Succinate dehydrogenase flavoprotein subunit (sdhA), Bordetella pertussis

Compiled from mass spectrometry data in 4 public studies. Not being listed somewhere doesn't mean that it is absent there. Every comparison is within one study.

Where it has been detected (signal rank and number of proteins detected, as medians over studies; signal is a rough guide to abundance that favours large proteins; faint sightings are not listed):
cultured cells  #77 of 1500 (4 studies, 18 to 240)

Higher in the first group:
hfq deletion vs wild type, both in iron-depleted medium — Bordetella pertussis Tohama I cultured in Steiner-Scholte medium — 1.7-fold (n=4)

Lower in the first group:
iron-depleted vs iron-replete medium, wild type — Bordetella pertussis Tohama I cultured in Steiner-Scholte medium — 2.9-fold (n=4)